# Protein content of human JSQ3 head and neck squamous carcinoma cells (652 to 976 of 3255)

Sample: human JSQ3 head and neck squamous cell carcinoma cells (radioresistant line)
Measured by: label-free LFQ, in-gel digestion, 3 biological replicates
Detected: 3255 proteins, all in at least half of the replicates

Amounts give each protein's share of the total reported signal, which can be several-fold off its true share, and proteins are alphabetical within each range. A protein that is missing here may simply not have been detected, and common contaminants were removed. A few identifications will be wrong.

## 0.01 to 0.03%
ABCF1 (ATP-binding cassette sub-family F member 1) [Q8NE71]
ABCF2 (ATP-binding cassette sub-family F member 2) [Q9UG63]
ACAA2 (3-ketoacyl-CoA thiolase, mitochondrial) [A0A0B4J2A4]
ACAT1 (Acetyl-CoA acetyltransferase, mitochondrial) [P24752]
ACCS (1-aminocyclopropane-1-carboxylate synthase-like protein 1) [E9PRT9]
ACP1 (Low molecular weight phosphotyrosine protein phosphatase) [P24666]
ACTR1A (Alpha-centractin) [P61163]
ADRM1 (Proteasomal ubiquitin receptor ADRM1) [Q16186]
ADSS2 (Adenylosuccinate synthetase isozyme 2) [P30520]
AK4 (Adenylate kinase 4, mitochondrial) [P27144]
AKR1A1 (Aldo-keto reductase family 1 member A1) [P14550]
ALDH18A1 (Delta-1-pyrroline-5-carboxylate synthase) [P54886]
ANXA4 (Annexin A4) [P09525]
APMAP (Adipocyte plasma membrane-associated protein) [Q9HDC9]
ARCN1 (Coatomer subunit delta) [P48444]
ARHGAP1 (Rho GTPase-activating protein 1) [Q07960]
ARPC4-TTLL3 (Actin-related protein 2/3 complex subunit 4) [F8WCF6]
ARPC5 (Actin-related protein 2/3 complex subunit 5) [O15511]
ATG3 (Ubiquitin-like-conjugating enzyme ATG3) [Q9NT62]
ATP5PD (ATP synthase peripheral stalk subunit d, mitochondrial) [O75947]
ATP6V1A (V-type proton ATPase catalytic subunit A) [P38606]
ATXN2L (Ataxin-2-like protein) [Q8WWM7]
BAG2 (BAG family molecular chaperone regulator 2) [O95816]
BAG3 (BAG family molecular chaperone regulator 3) [O95817]
BAT3 (Large proline-rich protein BAG6) [A0A024RCR6]
BCCIP (BRCA2 and CDKN1A-interacting protein) [Q9P287]
BCL2L2 (Bcl-2-like protein 2) [Q92843]
BOLA2 (BolA-like protein 2) [Q9H3K6]
BRIX1 (Ribosome biogenesis protein BRX1 homolog) [Q8TDN6]
BSG (Basigin) [P35613]
BTF3L4 (Transcription factor BTF3 homolog 4) [Q96K17]
BUB3 (Mitotic checkpoint protein BUB3) [O43684]
BZW2 (Basic leucine zipper and W2 domain-containing protein 2) [E7ETZ4]
C7orf50 (Cholesin) [C9JQV0]
CAPRIN1 (Caprin-1) [Q14444]
CCAR2 (Cell cycle and apoptosis regulator protein 2) [Q8N163]
CCDC58 (Coiled-coil domain-containing protein 58) [C9JQ41]
CD2AP (CD2-associated protein) [Q9Y5K6]
CD59 (CD59 glycoprotein) [E9PNW4]
CDC5L (Cell division cycle 5-like protein) [Q99459]
CDH1 (Cadherin-1) [P12830]
CHMP4B (Charged multivesicular body protein 4b) [Q9H444]
CHP1 (Calcineurin B homologous protein 1) [Q99653]
CKAP5 (Cytoskeleton-associated protein 5) [Q14008]
CKB (Creatine kinase B-type) [P12277]
CLDN1 (Claudin-1) [O95832]
CLIC4 (Chloride intracellular channel protein 4) [Q9Y696]
CLTA (Clathrin light chain A) [P09496]
CLUH (Clustered mitochondria protein homolog) [K7EIG1]
CNPY2 (Protein canopy homolog 2) [Q9Y2B0]
COPB2 (Coatomer subunit beta') [P35606]
COPE (Coatomer subunit epsilon) [M0QXB4]
COX4I1 (Cytochrome c oxidase subunit 4 isoform 1, mitochondrial) [P13073]
CPNE1 (Copine-1) [B0QZ18]
CPNE3 (Copine-3) [O75131]
CRKL (Crk-like protein) [P46109]
CROCC (Rootletin) [B1AKD8]
CSNK2A2 (Casein kinase II subunit alpha') [P19784]
CSNK2B (Casein kinase II subunit beta) [Q5SRQ6]
CTNNB1 (Catenin beta-1) [B4DGU4]
CTPS1 (CTP synthase 1) [P17812]
CTSB (Cathepsin B) [P07858]
CYB5A (Cytochrome b5) [P00167]
CYFIP1 (Cytoplasmic FMR1-interacting protein 1) [Q7L576]
DBNL (Drebrin-like protein) [Q9UJU6]
DCTN1 (Dynactin subunit 1) [E7EX90]
DCTN2 (Dynactin subunit 2) [Q13561]
DCTPP1 (dCTP pyrophosphatase 1) [Q9H773]
DDB1 (DNA damage-binding protein 1) [Q16531]
DDRGK1 (DDRGK domain-containing protein 1) [Q96HY6]
DDX46 (Probable ATP-dependent RNA helicase DDX46) [A0A0C4DG89]
DDX6 (Probable ATP-dependent RNA helicase DDX6) [P26196]
DENR (Density-regulated protein) [O43583]
DHX15 (ATP-dependent RNA helicase DHX15) [O43143]
DKC1 (H/ACA ribonucleoprotein complex subunit DKC1) [O60832]
DLD (Dihydrolipoyl dehydrogenase, mitochondrial) [P09622]
DLST (Dihydrolipoyllysine-residue succinyltransferase component of 2-oxoglutarate dehydrogenase complex, mitochondrial) [P36957]
DNAJA1 (DnaJ homolog subfamily A member 1) [P31689]
DNAJB1 (DnaJ homolog subfamily B member 1) [P25685]
DNAJC5 (DnaJ homolog subfamily C member 5) [Q9H3Z4]
DNAJC9 (DnaJ homolog subfamily C member 9) [Q8WXX5]
DRG1 (Developmentally-regulated GTP-binding protein 1) [Q9Y295]
DYNC1I2 (Cytoplasmic dynein 1 intermediate chain 2) [Q13409]
EBNA1BP2 (Probable rRNA-processing protein EBP2) [H7C2Q8]
ECT2 (Protein ECT2) [Q9H8V3]
EFHD2 (EF-hand domain-containing protein D2) [Q96C19]
EIF2A (Eukaryotic translation initiation factor 2A) [Q9BY44]
EIF3D (Eukaryotic translation initiation factor 3 subunit D) [O15371]
EIF3K (Eukaryotic translation initiation factor 3 subunit K) [Q9UBQ5]
EIF3M (Eukaryotic translation initiation factor 3 subunit M) [Q7L2H7]
EIF3S3 (Eukaryotic translation initiation factor 3 subunit H) [B3KS98]
EIF4E (Eukaryotic translation initiation factor 4E) [D6RBW1]
EIF4G2 (Eukaryotic translation initiation factor 4 gamma 2) [D3DQV9]
ELOC (Elongin-C) [Q15369]
EMD (Emerin) [P50402]
ENO2 (Gamma-enolase) [P09104]
EPCAM (Epithelial cell adhesion molecule) [B5MCA4]
ERO1A (ERO1-like protein alpha) [Q96HE7]
ERP29 (Endoplasmic reticulum resident protein 29) [P30040]
ERP44 (Endoplasmic reticulum resident protein 44) [Q9BS26]
ESYT1 (Extended synaptotagmin-1) [Q9BSJ8]
ETF1 (Eukaryotic peptide chain release factor subunit 1) [B7Z7P8]
ETFB (Electron transfer flavoprotein subunit beta) [P38117]
ETHE1 (Persulfide dioxygenase ETHE1, mitochondrial) [O95571]
F11R (Junctional adhesion molecule A) [Q9Y624]
F3 (Tissue factor) [P13726]
FAM120A (Constitutive coactivator of PPAR-gamma-like protein 1) [Q9NZB2]
FAM3C (Protein FAM3C) [Q92520]
FARSB (Phenylalanine--tRNA ligase beta subunit) [Q9NSD9]
FDPS (Farnesyl pyrophosphate synthase) [P14324]
FEN1 (Flap endonuclease 1) [P39748]
FHL2 (Four and a half LIM domains protein 2) [J3KNW4]
FKBP1A (Peptidyl-prolyl cis-trans isomerase FKBP1A) [P62942]
FUS (RNA-binding protein FUS) [P35637]
GCLM (Glutamate--cysteine ligase regulatory subunit) [P48507]
GGCT (Gamma-glutamylcyclotransferase) [O75223]
GIPC1 (PDZ domain-containing protein GIPC1) [O14908]
GLOD4 (Glyoxalase domain-containing protein 4) [F6TLX2]
GNAI3 (Guanine nucleotide-binding protein G(i) subunit alpha-3) [P08754]
GNB2 (Guanine nucleotide-binding protein G(I)/G(S)/G(T) subunit beta-2) [P62879]
GNPNAT1 (Glucosamine 6-phosphate N-acetyltransferase) [Q96EK6]
GOLGA3 (Golgin subfamily A member 3) [Q08378]
GPD2 (Glycerol-3-phosphate dehydrogenase, mitochondrial) [P43304]
GSN (Gelsolin) [P06396]
GTF2I (General transcription factor II-I) [P78347]
GTPBP4 (GTP-binding protein 4) [Q9BZE4]
HADHB (Trifunctional enzyme subunit beta, mitochondrial) [P55084]
HEBP1 (Heme-binding protein 1) [Q9NRV9]
HLA-A (HLA class I histocompatibility antigen, A alpha chain) [P04439]
HMGB2 (High mobility group protein B2) [P26583]
HMGB3 (High mobility group protein B3) [E7ES08]
HMOX2 (Heme oxygenase 2) [A0A087WT44]
HNRNPUL1 (Heterogeneous nuclear ribonucleoprotein U-like protein 1) [A0A0A0MRA5]
HSD17B10 (3-hydroxyacyl-CoA dehydrogenase type-2) [Q99714]
HSPBP1 (Hsp70-binding protein 1) [Q9NZL4]
IARS2 (Isoleucine--tRNA ligase, mitochondrial) [Q9NSE4]
IPO9 (Importin-9) [Q96P70]
ISG15 (Ubiquitin-like protein ISG15) [A0A096LNZ9]
JPT1 (Jupiter microtubule associated homolog 1) [Q9UK76]
KHDRBS1 (KH domain-containing, RNA-binding, signal transduction-associated protein 1) [Q07666]
KIAA0368 (Proteasome-associated protein ECM29 homolog) [J3KN16]
KPNA2 (Importin subunit alpha-1) [P52292]
LAMB3 (Laminin subunit beta-3) [Q13751]
LARS1 (Leucine--tRNA ligase, cytoplasmic) [Q9P2J5]
LETM1 (Mitochondrial proton/calcium exchanger protein) [O95202]
LMAN2 (Vesicular integral-membrane protein VIP36) [Q12907]
LMNB1 (Lamin-B1) [P20700]
LRRC47 (Leucine-rich repeat-containing protein 47) [Q8N1G4]
LRRFIP1 (Leucine-rich repeat flightless-interacting protein 1) [Q32MZ4]
LYAR (Cell growth-regulating nucleolar protein) [Q9NX58]
MACROH2A1 (Core histone macro-H2A.1) [O75367]
MAGOH (Protein mago nashi homolog) [P61326]
MAP2K1 (Dual specificity mitogen-activated protein kinase kinase 1) [Q02750]
MAP2K2 (Dual specificity mitogen-activated protein kinase kinase 2) [P36507]
MAPK1 (Mitogen-activated protein kinase 1) [P28482]
MAT2B (Methionine adenosyltransferase 2 subunit beta) [Q9NZL9]
MCM5 (DNA replication licensing factor MCM5) [P33992]
MCTS1 (Malignant T-cell-amplified sequence 1) [Q9ULC4]
MESD (LRP chaperone MESD) [Q14696]
METAP2 (Methionine aminopeptidase 2) [P50579]
MPST (3-mercaptopyruvate sulfurtransferase) [P25325]
MRTO4 (mRNA turnover protein 4 homolog) [Q9UKD2]
MTDH (Protein LYRIC) [Q86UE4]
MTOR (Serine/threonine-protein kinase mTOR) [P42345]
MVP (Major vault protein) [Q14764]
MYO1C (Unconventional myosin-Ic) [O00159]
MYO6 (Unconventional myosin-VI) [A0A0A0MRM8]
NAA10 (N-alpha-acetyltransferase 10) [P41227]
NAA15 (N-alpha-acetyltransferase 15, NatA auxiliary subunit) [Q9BXJ9]
NAA50 (N-alpha-acetyltransferase 50) [E7EQ69]
NANS (N-acetylneuraminate-9-phosphate synthase) [Q9NR45]
NCAPD2 (Condensin complex subunit 1) [Q15021]
NIBAN2 (Protein Niban 2) [Q96TA1]
NIFK (MKI67 FHA domain-interacting nucleolar phosphoprotein) [Q9BYG3]
NIT2 (Omega-amidase NIT2) [Q9NQR4]
NMT1 (Glycylpeptide N-tetradecanoyltransferase 1) [P30419]
NOP16 (Nucleolar protein 16) [Q9Y3C1]
NPC2 (Epididymal secretory protein E1) [J3KMY5]
NUCKS1 (Nuclear ubiquitous casein and cyclin-dependent kinase substrate 1) [Q9H1E3]
NUDT5 (ADP-sugar pyrophosphatase) [A6NFX8]
NUMA1 (Nuclear mitotic apparatus protein 1) [Q14980]
NUP155 (Nuclear pore complex protein Nup155) [O75694]
NUTF2 (Nuclear transport factor 2) [P61970]
OSTF1 (Osteoclast-stimulating factor 1) [Q92882]
P4HA1 (Prolyl 4-hydroxylase subunit alpha-1) [P13674]
PAFAH1B3 (Platelet-activating factor acetylhydrolase IB subunit alpha1) [Q15102]
PAK2 (Serine/threonine-protein kinase PAK 2) [Q13177]
PAWR (PRKC apoptosis WT1 regulator protein) [Q96IZ0]
PCMT1 (Protein-L-isoaspartate O-methyltransferase) [A0A0A0MRJ6]
PCNP (PEST proteolytic signal-containing nuclear protein) [Q8WW12]
PDAP1 (28 kDa heat- and acid-stable phosphoprotein) [Q13442]
PDLIM7 (PDZ and LIM domain protein 7) [Q9NR12]
PDXK (Pyridoxal kinase) [O00764]
PES1 (Pescadillo homolog) [B5MCF9]
PFDN2 (Prefoldin subunit 2) [Q9UHV9]
PFN2 (Profilin) [G5E9Q6]
PGLS (6-phosphogluconolactonase) [O95336]
PGM1 (Phosphoglucomutase-1) [P36871]
PGM2 (Phosphopentomutase) [Q96G03]
PGRMC1 (Membrane-associated progesterone receptor component 1) [O00264]
PGRMC2 (Membrane-associated progesterone receptor component 2) [O15173]
PNN (Pinin) [Q9H307]
PPL (Periplakin) [K7EKI8]
PPME1 (Protein phosphatase methylesterase 1) [Q9Y570]
PPP1R12A (Protein phosphatase 1 regulatory subunit 12A) [O14974]
PPP2CA (Serine/threonine-protein phosphatase 2A catalytic subunit alpha isoform) [P67775]
PRMT1 (Protein arginine N-methyltransferase 1) [E9PKG1]
PRMT5 (Protein arginine N-methyltransferase 5) [O14744]
PRPF19 (Pre-mRNA-processing factor 19) [Q9UMS4]
PRPS2 (Ribose-phosphate pyrophosphokinase 2) [P11908]
PSMB3 (Proteasome subunit beta type-3) [P49720]
PSMB4 (Proteasome subunit beta type-4) [P28070]
PSMD12 (26S proteasome non-ATPase regulatory subunit 12) [O00232]
PSMD14 (26S proteasome non-ATPase regulatory subunit 14) [O00487]
PSMD8 (26S proteasome non-ATPase regulatory subunit 8) [R4GMR5]
PSMD9 (26S proteasome non-ATPase regulatory subunit 9) [F5H5V4]
PTMA (Prothymosin alpha) [B8ZZQ6]
PUF60 (Poly(U)-binding-splicing factor PUF60) [A0A0J9YYL3]
PYM1 (Partner of Y14 and mago) [Q9BRP8]
RAB10 (Ras-related protein Rab-10) [P61026]
RAB14 (Ras-related protein Rab-14) [P61106]
RAB2A (Ras-related protein Rab-2A) [P61019]
RANBP2 (E3 SUMO-protein ligase RanBP2) [P49792]
RBM14 (RNA-binding protein 14) [Q96PK6]
RBM25 (RNA-binding protein 25) [P49756]
RBM3 (RNA-binding protein 3) [P98179]
RBM39 (RNA-binding protein 39) [Q14498]
RBM4 (RNA-binding protein 4) [Q9BWF3]
RCC2 (Protein RCC2) [Q9P258]
RCN2 (Reticulocalbin-2) [Q14257]
RDH11 (Retinol dehydrogenase 11) [Q8TC12]
RFC2 (Replication factor C subunit 2) [P35250]
RFC4 (Replication factor C subunit 4) [P35249]
RNH1 (Ribonuclease inhibitor) [P13489]
RNPEP (Aminopeptidase B) [Q9H4A4]
RPL38 (Large ribosomal subunit protein eL38) [P63173]
RPP38 (Ribonuclease P protein subunit p38) [P78345]
RPS15A (Small ribosomal subunit protein uS8) [P62244]
RPS21 (40S ribosomal protein S21) [Q8WVC2]
RPS28 (Small ribosomal subunit protein eS28) [P62857]
RPS29 (Small ribosomal subunit protein uS14) [P62273]
RRS1 (Ribosome biogenesis regulatory protein homolog) [Q15050]
RTCB (RNA-splicing ligase RtcB homolog) [Q9Y3I0]
S100A10 (Protein S100-A10) [P60903]
S100A6 (Protein S100-A6) [P06703]
SAE1 (SUMO-activating enzyme subunit 1) [Q9UBE0]
SAFB (Scaffold attachment factor B1) [Q15424]
SAR1A (Small COPII coat GTPase SAR1A) [Q9NR31]
SARNP (SAP domain-containing ribonucleoprotein) [H0YHG0]
SART1 (U4/U6.U5 tri-snRNP-associated protein 1) [O43290]
SDHA (Succinate dehydrogenase [ubiquinone] flavoprotein subunit, mitochondrial) [P31040]
SEC23B (Protein transport protein Sec23B) [Q15437]
SEC61B (Protein transport protein Sec61 subunit beta) [P60468]
SERPINB6 (Serpin B6) [A0A024QZX5]
SF3B3 (Splicing factor 3B subunit 3) [Q15393]
SGTA (Small glutamine-rich tetratricopeptide repeat-containing protein alpha) [O43765]
SH3BGRL3 (SH3 domain-binding glutamic acid-rich-like protein 3) [Q5T123]
SKP1 (S-phase kinase-associated protein 1) [P63208]
SLC1A5 (Neutral amino acid transporter B(0)) [Q15758]
SLC25A3 (Phosphate carrier protein, mitochondrial) [F8VVM2]
SLIRP (SRA stem-loop-interacting RNA-binding protein, mitochondrial) [Q9GZT3]
SMC2 (Structural maintenance of chromosomes protein 2) [O95347]
SMC4 (Structural maintenance of chromosomes protein) [E9PD53]
SNRNP70 (U1 small nuclear ribonucleoprotein 70 kDa) [P08621]
SNRPA (U1 small nuclear ribonucleoprotein A) [P09012]
SNRPG (Small nuclear ribonucleoprotein G) [P62308]
SNRPN (Small nuclear ribonucleoprotein-associated proteins B and B) [J3QLE5]
SOD2 (Superoxide dismutase) [A0A0C4DFU1]
SORD (Sorbitol dehydrogenase) [Q00796]
SPATS2L (SPATS2-like protein) [Q9NUQ6]
SPINT2 (Kunitz-type protease inhibitor 2) [O43291]
SPTLC1 (Serine palmitoyltransferase 1) [O15269]
SQOR (Sulfide:quinone oxidoreductase, mitochondrial) [Q9Y6N5]
SQSTM1 (Sequestosome-1) [Q13501]
SRI (Sorcin) [C9J0K6]
SRM (Spermidine synthase) [P19623]
SRP72 (Signal recognition particle subunit SRP72) [O76094]
SRPK1 (SRSF protein kinase 1) [H3BLV9]
SRPRB (Signal recognition particle receptor subunit beta) [Q9Y5M8]
SRRT (Serrate RNA effector molecule homolog) [Q9BXP5]
SRSF10 (Serine/arginine-rich splicing factor 10) [Q5JRI1]
SRSF9 (Serine/arginine-rich splicing factor 9) [Q13242]
SSR4 (Translocon-associated protein subunit delta) [P51571]
SSSCA1 (Sjoegren syndrome/scleroderma autoantigen 1) [H0YEB6]
STAT1 (Signal transducer and activator of transcription 1-alpha/beta) [P42224]
STAT3 (Signal transducer and activator of transcription 3) [P40763]
STAU1 (Double-stranded RNA-binding protein Staufen homolog 1) [O95793]
TARDBP (TAR DNA-binding protein 43) [Q13148]
TFG (Protein TFG) [Q92734]
THRAP3 (Thyroid hormone receptor-associated protein 3) [Q9Y2W1]
TJP2 (Tight junction protein 2) [Q9UDY2]
TMED9 (Transmembrane emp24 domain-containing protein 9) [Q9BVK6]
TMEM43 (Transmembrane protein 43) [Q9BTV4]
TMOD3 (Tropomodulin-3) [Q9NYL9]
TMPO (Lamina-associated polypeptide 2, isoform alpha) [P42166]
TNPO1 (Transportin-1) [Q92973]
TOMM34 (Mitochondrial import receptor subunit TOM34) [Q15785]
TRIM16 (Tripartite motif-containing protein 16) [O95361]
TRIM25 (E3 ubiquitin/ISG15 ligase TRIM25) [Q14258]
TRMT10C (tRNA methyltransferase 10 homolog C) [Q7L0Y3]
TTC1 (Tetratricopeptide repeat protein 1) [Q99614]
TUBB8 (Tubulin beta-8 chain) [Q3ZCM7]
U2AF2 (Splicing factor U2AF 65 kDa subunit) [P26368]
U2SURP (U2 snRNP-associated SURP motif-containing protein) [O15042]
UBA2 (SUMO-activating enzyme subunit 2) [Q9UBT2]
UBE2I (SUMO-conjugating enzyme UBC9) [P63279]
UBE2K (Ubiquitin-conjugating enzyme E2 K) [P61086]
UCHL3 (Ubiquitin carboxyl-terminal hydrolase isozyme L3) [P15374]
UCHL5 (Ubiquitin carboxyl-terminal hydrolase isozyme L5) [Q5LJA5]
UGDH (UDP-glucose 6-dehydrogenase) [O60701]
UGGT1 (UDP-glucose:glycoprotein glucosyltransferase 1) [Q9NYU2]
UGP2 (UTP--glucose-1-phosphate uridylyltransferase) [A0A087WYS1]
UMPS (Uridine 5'-monophosphate synthase) [P11172]
UQCRC1 (Cytochrome b-c1 complex subunit 1, mitochondrial) [P31930]
USP10 (Ubiquitin carboxyl-terminal hydrolase 10) [Q14694]
USP14 (Ubiquitin carboxyl-terminal hydrolase 14) [P54578]
VAT1 (Synaptic vesicle membrane protein VAT-1 homolog) [Q99536]
VDAC2 (Non-selective voltage-gated ion channel VDAC2) [P45880]
VPS29 (Vacuolar protein sorting-associated protein 29) [F8VXU5]
XPO5 (Exportin-5) [Q9HAV4]
XRN2 (5'-3' exoribonuclease 2) [Q9H0D6]
ZC3H12D (Probable ribonuclease ZC3H12D) [A2A288]
ZC3H15 (Zinc finger CCCH domain-containing protein 15) [Q8WU90]
ZFR (Zinc finger RNA-binding protein) [Q96KR1]
ZNF207 (BUB3-interacting and GLEBS motif-containing protein ZNF207) [J3QRS9]